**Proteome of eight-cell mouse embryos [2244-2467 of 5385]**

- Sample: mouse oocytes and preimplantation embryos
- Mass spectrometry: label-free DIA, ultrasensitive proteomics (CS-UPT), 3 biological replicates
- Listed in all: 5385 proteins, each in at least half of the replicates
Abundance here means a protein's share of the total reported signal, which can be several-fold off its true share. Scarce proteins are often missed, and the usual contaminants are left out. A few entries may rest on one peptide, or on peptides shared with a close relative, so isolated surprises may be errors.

gene,accession,protein_name,amount (ppm),seen_in
Ddx56,Q9D0R4,Probable ATP-dependent RNA helicase DDX56,52,3/3
Scaf4,Q7TSH6,SR-related and CTD-associated factor 4,52,3/3
Spr,Q64105,Sepiapterin reductase,52,3/3
Hsdl1,Q8BTX9,Inactive hydroxysteroid dehydrogenase-like protein 1,52,3/3
Rrs1,Q9CYH6,Ribosome biogenesis regulatory protein homolog,52,3/3
Yipf6,Q8BR70,Protein YIPF6,52,3/3
Abhd13,Q80UX8,Protein ABHD13,52,3/3
Cks2,P56390,Cyclin-dependent kinases regulatory subunit 2,52,3/3
Ctsc,P97821,Dipeptidyl peptidase 1,52,3/3
Slc19a3,Q99PL8,Thiamine transporter 2,52,3/3
Pdha2,P35487,"Pyruvate dehydrogenase E1 component subunit alpha, testis-specific form, mitochondrial",52,3/3
Scamp2,Q9ERN0,Secretory carrier-associated membrane protein 2,52,3/3
Lmf2,Q8C3X8,Lipase maturation factor 2,51,3/3
Oga,Q9EQQ9,Protein O-GlcNAcase,51,3/3
Prmt9,Q3U3W5,Protein arginine N-methyltransferase 9,51,3/3
Ddhd2,Q80Y98,Triacylglycerol hydrolase DDHD2,51,3/3
Srpk2,O54781,SRSF protein kinase 2,51,3/3
Erlec1,Q8VEH8,Endoplasmic reticulum lectin 1,51,3/3
Surf1,P09925,Surfeit locus protein 1,51,3/3
Slbp,P97440,Histone RNA hairpin-binding protein,51,3/3
Ndufs4,Q9CXZ1,"NADH dehydrogenase [ubiquinone] iron-sulfur protein 4, mitochondrial",51,3/3
Gls,D3Z7P3,"Glutaminase kidney isoform, mitochondrial",51,3/3
Rnf25,Q9QZR0,E3 ubiquitin-protein ligase RNF25,51,3/3
Tcl1b3,P56842,Protein TCL1B3,51,3/3
Dpcd,Q8BPA8,Protein DPCD,51,3/3
Ndufaf5,A2APY7,"Arginine-hydroxylase NDUFAF5, mitochondrial",51,3/3
Rif1,Q6PR54,Telomere-associated protein RIF1,51,3/3
Gtf2f2,Q8R0A0,General transcription factor IIF subunit 2,51,3/3
Endog,O08600,"Endonuclease G, mitochondrial",51,3/3
Acot13,Q9CQR4,Acyl-coenzyme A thioesterase 13,51,3/3
Dera,Q91YP3,Deoxyribose-phosphate aldolase,51,3/3
Phpt1,Q9DAK9,14 kDa phosphohistidine phosphatase,51,3/3
Mthfs,Q9D110,5-formyltetrahydrofolate cyclo-ligase,51,3/3
Slit2,Q9R1B9,Slit homolog 2 protein,51,3/3
Carmil1,Q6EDY6,F-actin-uncapping protein LRRC16A,51,3/3
Ranbp3,Q9CT10,Ran-binding protein 3,51,3/3
Txlng,Q8BHN1,Gamma-taxilin,51,3/3
Pikfyve,Q9Z1T6,1-phosphatidylinositol 3-phosphate 5-kinase,51,3/3
Rab10,P61027,Ras-related protein Rab-10,51,3/3
Ampd3,O08739,AMP deaminase 3,51,3/3
Rrp1,P56183,Ribosomal RNA processing protein 1 homolog A,51,3/3
Atp5mj,P56379,"ATP synthase F(0) complex subunit j, mitochondrial",51,3/3
Ptma,P26350,Prothymosin alpha,51,3/3
Tmem63b,Q3TWI9,Mechanosensitive cation channel TMEM63B,51,3/3
Acsf2,Q8VCW8,"Medium-chain acyl-CoA ligase ACSF2, mitochondrial",50,3/3
Zmiz1,Q6P1E1,Zinc finger MIZ domain-containing protein 1,50,3/3
Rpl37a,P61514,Large ribosomal subunit protein eL43,50,3/3
Znhit3,Q9CQK1,Zinc finger HIT domain-containing protein 3,50,3/3
Gtf2h4,O70422,General transcription factor IIH subunit 4,50,2/3
Snrpb2,Q9CQI7,U2 small nuclear ribonucleoprotein B'',50,3/3
Rimklb,Q80WS1,Beta-citrylglutamate synthase B,50,3/3
Osbpl11,Q8CI95,Oxysterol-binding protein-related protein 11,50,3/3
Acy1,Q99JW2,Aminoacylase-1,50,3/3
Fkbp8,O35465,Peptidyl-prolyl cis-trans isomerase FKBP8,50,3/3
Clasp2,Q8BRT1,CLIP-associating protein 2,50,3/3
Lgals8,Q9JL15,Galectin-8,50,3/3
Coq6,Q8R1S0,"Ubiquinone biosynthesis monooxygenase COQ6, mitochondrial",50,3/3
Rnf126,Q91YL2,E3 ubiquitin-protein ligase RNF126,50,3/3
Atg9a,Q68FE2,Autophagy-related protein 9A,49,3/3
C2cd5,Q7TPS5,C2 domain-containing protein 5,49,3/3
Mief1,Q8BGV8,Mitochondrial dynamics protein MID51,49,3/3
Ubxn7,Q6P5G6,UBX domain-containing protein 7,49,3/3
Mccc2,Q3ULD5,"Methylcrotonoyl-CoA carboxylase beta chain, mitochondrial",49,3/3
Itpr1,P11881,"Inositol 1,4,5-trisphosphate-gated calcium channel ITPR1",49,3/3
Cirbp,P60824,Cold-inducible RNA-binding protein,49,3/3
Prrc2b,Q7TPM1,Protein PRRC2B,49,3/3
Mphosph10,Q810V0,U3 small nucleolar ribonucleoprotein protein MPP10,49,3/3
Snx16,Q8C080,Sorting nexin-16,49,3/3
Abcb8,Q9CXJ4,Mitochondrial potassium channel ATP-binding subunit,49,3/3
Fmnl3,Q6ZPF4,Formin-like protein 3,49,3/3
Mrps5,Q99N87,Small ribosomal subunit protein uS5m,49,3/3
Mrpl38,Q8K2M0,Large ribosomal subunit protein mL38,49,3/3
Ash2l,Q91X20,Set1/Ash2 histone methyltransferase complex subunit ASH2,49,3/3
Incenp,Q9WU62,Inner centromere protein,49,3/3
Guk1,Q64520,Guanylate kinase,49,3/3
Prpf31,Q8CCF0,U4/U6 small nuclear ribonucleoprotein Prp31,49,3/3
U2af1,Q9D883,Splicing factor U2AF 35 kDa subunit,49,3/3
Metap1,Q8BP48,Methionine aminopeptidase 1,49,3/3
Ccz1,Q8C1Y8,Vacuolar fusion protein CCZ1 homolog,49,3/3
Lrrfip2,Q91WK0,Leucine-rich repeat flightless-interacting protein 2,49,3/3
Ptpn1,P35821,Tyrosine-protein phosphatase non-receptor type 1,49,3/3
Wdr75,Q3U821,WD repeat-containing protein 75,49,3/3
Crnkl1,P63154,Crooked neck-like protein 1,49,3/3
Cast,P51125,Calpastatin,49,3/3
Ptpn21,Q62136,Tyrosine-protein phosphatase non-receptor type 21,49,3/3
Napg,Q9CWZ7,Gamma-soluble NSF attachment protein,49,3/3
Fbxo7,Q3U7U3,F-box only protein 7,49,3/3
Lemd3,Q9WU40,Inner nuclear membrane protein Man1,49,3/3
Ptgr2,Q8VDQ1,Prostaglandin reductase 2,49,3/3
Ilf2,Q9CXY6,Interleukin enhancer-binding factor 2,49,3/3
Golt1b,Q9CR60,Vesicle transport protein GOT1B,49,3/3
Fcho2,Q3UQN2,F-BAR domain only protein 2,48,3/3
Ccdc117,Q6PB51,Coiled-coil domain-containing protein 117,48,3/3
Tmem168,Q91VX9,Transmembrane protein 168,48,3/3
Mob4,Q6PEB6,MOB-like protein phocein,48,3/3
Fdx2,Q9CPW2,"Ferredoxin-2, mitochondrial",48,3/3
Uggt1,Q6P5E4,UDP-glucose:glycoprotein glucosyltransferase 1,48,3/3
Cert1,Q9EQG9,Ceramide transfer protein,48,3/3
Cmc1,Q9CPZ8,COX assembly mitochondrial protein homolog,48,3/3
Scfd2,Q8BTY8,Sec1 family domain-containing protein 2,48,3/3
Ppp1r21,Q3TDD9,Protein phosphatase 1 regulatory subunit 21,48,3/3
Cog6,Q8R3I3,Conserved oligomeric Golgi complex subunit 6,48,3/3
Arhgap17,Q3UIA2,Rho GTPase-activating protein 17,48,3/3
Oard1,Q8R5F3,ADP-ribose glycohydrolase OARD1,48,3/3
Ap3m1,Q9JKC8,AP-3 complex subunit mu-1,48,3/3
Ethe1,Q9DCM0,"Persulfide dioxygenase ETHE1, mitochondrial",48,3/3
Xylb,Q3TNA1,Xylulose kinase,48,3/3
Ghitm,Q91VC9,Growth hormone-inducible transmembrane protein,48,3/3
Nup58,Q8R332,Nucleoporin p58/p45,48,3/3
Slx9,P58468,Ribosome biogenesis protein SLX9 homolog,48,3/3
Creld2,Q9CYA0,Protein disulfide isomerase Creld2,48,3/3
Laptm4a,Q60961,Lysosomal-associated transmembrane protein 4A,48,3/3
Gcsh,Q91WK5,"Glycine cleavage system H protein, mitochondrial",48,3/3
Rb1cc1,Q9ESK9,RB1-inducible coiled-coil protein 1,48,3/3
Rpl10,Q6ZWV3,Large ribosomal subunit protein uL16,48,3/3
Tmem109,Q3UBX0,Voltage-gated monoatomic cation channel TMEM109,48,3/3
Usp2,O88623,Ubiquitin carboxyl-terminal hydrolase 2,48,3/3
Ndufv2,Q9D6J6,"NADH dehydrogenase [ubiquinone] flavoprotein 2, mitochondrial",48,3/3
Ilkap,Q8R0F6,Integrin-linked kinase-associated serine/threonine phosphatase 2C,48,3/3
Inppl1,Q6P549,"Phosphatidylinositol 3,4,5-trisphosphate 5-phosphatase 2",48,3/3
Sf3b6,P59708,Splicing factor 3B subunit 6,48,3/3
Ndc80,Q9D0F1,Kinetochore protein NDC80 homolog,47,3/3
Lpcat1,Q3TFD2,Lysophosphatidylcholine acyltransferase 1,47,3/3
Mrpl58,Q8R035,Large ribosomal subunit protein mL62,47,3/3
Usp8,Q80U87,Ubiquitin carboxyl-terminal hydrolase 8,47,3/3
Nup35,Q8R4R6,Nucleoporin NUP35,47,3/3
Mrps30,Q9D0G0,Large ribosomal subunit protein mL65,47,3/3
Lsm5,P62322,U6 snRNA-associated Sm-like protein LSm5,47,3/3
Pmm1,O35621,Phosphomannomutase 1,47,3/3
Casp3,P70677,Caspase-3,47,3/3
Mtx2,O88441,Metaxin-2,47,3/3
Bnip1,Q6QD59,Vesicle transport protein SEC20,47,3/3
Anapc7,Q9WVM3,Anaphase-promoting complex subunit 7,47,3/3
Strip1,Q8C079,Striatin-interacting protein 1,47,3/3
Crabp2,P22935,Cellular retinoic acid-binding protein 2,47,3/3
Psmb7,P70195,Proteasome subunit beta type-7,47,3/3
Armc8,Q9DBR3,Armadillo repeat-containing protein 8,47,3/3
Appl1,Q8K3H0,DCC-interacting protein 13-alpha,47,3/3
Abcd3,P55096,ATP-binding cassette sub-family D member 3,47,3/3
Atxn2,O70305,Ataxin-2,47,3/3
Cbr3,Q8K354,Carbonyl reductase [NADPH] 3,47,3/3
Selenow,P63300,Selenoprotein W,47,3/3
Xpnpep1,Q6P1B1,Xaa-Pro aminopeptidase 1,47,3/3
Hmgcl,P38060,"Hydroxymethylglutaryl-CoA lyase, mitochondrial",47,3/3
Pip4k2a,O70172,Phosphatidylinositol 5-phosphate 4-kinase type-2 alpha,47,3/3
Pbk,Q9JJ78,Lymphokine-activated killer T-cell-originated protein kinase,47,3/3
Gcnt4,E9Q649,"Beta-1,3-galactosyl-O-glycosyl-glycoprotein beta-1,6-N-acetylglucosaminyltransferase 4",47,3/3
Gtpbp1,O08582,GTP-binding protein 1,47,3/3
Nherf1,P70441,Na(+)/H(+) exchange regulatory cofactor NHE-RF1,47,3/3
Trnt1,Q8K1J6,"CCA tRNA nucleotidyltransferase 1, mitochondrial",47,3/3
Aaas,P58742,Aladin,47,3/3
Mepce,Q8K3A9,7SK snRNA methylphosphate capping enzyme,47,3/3
Fcsk,Q7TMC8,L-fucose kinase,47,3/3
Psap,Q61207,Prosaposin,47,3/3
Oosp3,G5E8D7,Oocyte-secreted protein 3,47,3/3
Srek1,Q8BZX4,Splicing regulatory glutamine/lysine-rich protein 1,47,3/3
Mtatp8,P03930,ATP synthase F(0) complex subunit 8,47,3/3
Stx2,Q00262,Syntaxin-2,47,3/3
Lap3,Q9CPY7,Cytosol aminopeptidase,47,3/3
Sh3pxd2b,A2AAY5,SH3 and PX domain-containing protein 2B,47,2/3
Cstf3,Q99LI7,Cleavage stimulation factor subunit 3,47,3/3
Mrps25,Q9D125,Small ribosomal subunit protein mS25,47,3/3
Mcat,Q8R3F5,"Malonyl-CoA-acyl carrier protein transacylase, mitochondrial",46,3/3
Echdc1,Q9D9V3,Ethylmalonyl-CoA decarboxylase,46,3/3
Tpx2,A2APB8,Targeting protein for Xklp2,46,3/3
Ranbp10,Q6VN19,Ran-binding protein 10,46,3/3
Coq9,Q8K1Z0,"Ubiquinone biosynthesis protein COQ9, mitochondrial",46,3/3
Ahctf1,Q8CJF7,Protein ELYS,46,3/3
Usp47,Q8BY87,Ubiquitin carboxyl-terminal hydrolase 47,46,3/3
Uxs1,Q91XL3,UDP-glucuronic acid decarboxylase 1,46,3/3
Mtmr2,Q9Z2D1,"Phosphatidylinositol-3,5-bisphosphate 3-phosphatase MTMR2",46,3/3
Lamtor5,Q9D1L9,Ragulator complex protein LAMTOR5,46,3/3
Gnl2,Q99LH1,Nucleolar GTP-binding protein 2,46,3/3
Ttc27,Q8CD92,Tetratricopeptide repeat protein 27,46,3/3
Ppwd1,Q8CEC6,Peptidylprolyl isomerase domain and WD repeat-containing protein 1,46,3/3
Depdc7,Q91WS7,DEP domain-containing protein 7,46,3/3
Maip1,Q8BHE8,"m-AAA protease-interacting protein 1, mitochondrial",46,3/3
Nptn,P97300,Neuroplastin,46,3/3
Cdk2,P97377,Cyclin-dependent kinase 2,46,3/3
Hectd3,Q3U487,E3 ubiquitin-protein ligase HECTD3,46,3/3
Oxa1l,Q8BGA9,Mitochondrial inner membrane protein OXA1L,46,3/3
Trappc6b,Q9D289,Trafficking protein particle complex subunit 6B,46,3/3
Ndufa6,Q9CQZ5,NADH dehydrogenase [ubiquinone] 1 alpha subcomplex subunit 6,46,3/3
Abhd11,Q8K4F5,sn-1-specific diacylglycerol lipase ABHD11,46,3/3
Zfyve19,Q9DAZ9,Abscission/NoCut checkpoint regulator,46,3/3
Mid1,O70583,E3 ubiquitin-protein ligase Midline-1,46,3/3
Rabac1,Q9Z0S9,Prenylated Rab acceptor protein 1,46,3/3
Nsmce3,Q9CPR8,Non-structural maintenance of chromosomes element 3 homolog,46,3/3
Ppie,Q9QZH3,Peptidyl-prolyl cis-trans isomerase E,46,3/3
Plpbp,Q9Z2Y8,Pyridoxal phosphate homeostasis protein,46,3/3
Rfc2,Q9WUK4,Replication factor C subunit 2,46,3/3
Stg,Q8BM15,Uncharacterized protein C6orf15 homolog,46,3/3
Igf2bp1,O88477,Insulin-like growth factor 2 mRNA-binding protein 1,46,3/3
Mccc1,Q99MR8,"Methylcrotonoyl-CoA carboxylase subunit alpha, mitochondrial",45,3/3
Ctsz,Q9WUU7,Cathepsin Z,45,3/3
Tuba1c,P68373,Tubulin alpha-1C chain,45,3/3
Igsf3,Q6ZQA6,Immunoglobulin superfamily member 3,45,3/3
Rnf2,Q9CQJ4,E3 ubiquitin-protein ligase RING2,45,3/3
mt-Co3,P00416,Cytochrome c oxidase subunit 3,45,3/3
Pes1,Q9EQ61,Pescadillo homolog,45,3/3
Pan3,Q640Q5,PAN2-PAN3 deadenylation complex subunit Pan3,45,3/3
Specc1l,Q2KN98,Cytospin-A,45,3/3
Jmjd6,Q9ERI5,Bifunctional arginine demethylase and lysyl-hydroxylase JMJD6,45,3/3
Dbt,P53395,"Lipoamide acyltransferase component of branched-chain alpha-keto acid dehydrogenase complex, mitochondrial",45,3/3
Sgf29,Q9DA08,SAGA-associated factor 29,45,3/3
B4galt2,Q9Z2Y2,"Beta-1,4-galactosyltransferase 2",45,3/3
Spryd7,Q3TFQ1,SPRY domain-containing protein 7,45,3/3
Tbc1d9b,Q5SVR0,TBC1 domain family member 9B,45,3/3
Tusc2,Q9WVF8,Tumor suppressor candidate 2,45,3/3
Msrb3,Q8BU85,"Methionine-R-sulfoxide reductase B3, mitochondrial",45,3/3
Manf,Q9CXI5,Mesencephalic astrocyte-derived neurotrophic factor,45,3/3
Trmt1,Q3TX08,tRNA (guanine(26)-N(2))-dimethyltransferase,45,3/3
Spty2d1,Q68FG3,Protein SPT2 homolog,45,3/3
Nop10,Q9CQS2,H/ACA ribonucleoprotein complex subunit 3,45,3/3
Aktip,Q64362,AKT-interacting protein,45,3/3
Usp39,Q3TIX9,Ubiquitin carboxyl-terminal hydrolase 39,45,3/3
Lamtor2,Q9JHS3,Ragulator complex protein LAMTOR2,45,3/3
Serf2,P84102,Small EDRK-rich factor 2,45,3/3
Psme3ip1,Q91WE2,PSME3-interacting protein,45,3/3
Pals2,Q9JLB0,Protein PALS2,45,3/3
Itgb5,O70309,Integrin beta-5,45,3/3
Mta3,Q924K8,Metastasis-associated protein MTA3,45,3/3
Tcl1b5,P56845,Protein TCL1B5,45,3/3
Mrpl21,Q9D1N9,Large ribosomal subunit protein bL21m,45,3/3